# Drosophila melanogaster betaTub56D, Tubulin beta-1 chain

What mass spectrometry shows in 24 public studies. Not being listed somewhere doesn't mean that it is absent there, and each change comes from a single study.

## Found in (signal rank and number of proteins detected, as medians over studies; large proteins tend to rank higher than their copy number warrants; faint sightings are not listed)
* S2R+ cells: #5 of 4200 (1 study)
* head: #18 of 4600 (4 studies, 13 to 45)
* prepupa: #23 of 6900 (1 study)
* trachea: #8 of 700 (1 study)
* larva: #24 of 5100 (2 studies, 17 to 30)
* midgut: #18 of 1400 (3 studies, 17 to 21)
* embryo: #28 of 1600 (1 study)
* flight muscle: #80 of 2200 (1 study)
* whole body: #98 of 3100 (3 studies, 27 to 870)
* female reproductive tract: #82 of 1700 (1 study)
* testis: #190 of 5700 (1 study)
* male accessory gland: #250 of 1500 (1 study)

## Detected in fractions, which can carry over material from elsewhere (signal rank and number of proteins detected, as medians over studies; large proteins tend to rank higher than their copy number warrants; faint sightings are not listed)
* brain, mitochondria: #2 of 2000 (1 study)
* ovarian somatic cells, chromatin: #4 of 690 (1 study)
* L2-4 cells, membranes: #11 of 3900 (1 study)
* L2-4 cells, cytoplasm: #11 of 3300 (1 study)
* Kc167 cells, nucleus: #21 of 3600 (1 study)
* embryo, nucleus: #24 of 3600 (1 study)
* L2-4 cells, soluble nuclear extract: #33 of 3800 (1 study)
* L2-4 cells, chromatin: #44 of 3400 (1 study)
* embryo, nuclear matrix: #28 of 1300 (1 study)
* L2-4 cells, final pellet: #93 of 3300 (1 study)

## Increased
* P. entomophila infection (6 h) vs uninfected — dissected guts of adult male Drosophila melanogaster — 2.8× (n=5)
* P. entomophila infection (16 h) vs uninfected — dissected guts of adult male Drosophila melanogaster — 3.9× (n=5)
* P. entomophila infection (16 h) vs uninfected — dissected guts of adult female Drosophila melanogaster — 4.5× (n=5)
* salm knockdown vs wild type — indirect flight muscles of adult Drosophila melanogaster — 2× (n=2)
* Piwi knockdown vs EGFP control knockdown — chromatin-enriched fraction of Drosophila ovarian somatic cells (OSCs) — 1.5× (n=3)

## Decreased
* Lsp2 knockdown vs control — Drosophila melanogaster prepupae — 1.6× (n=6)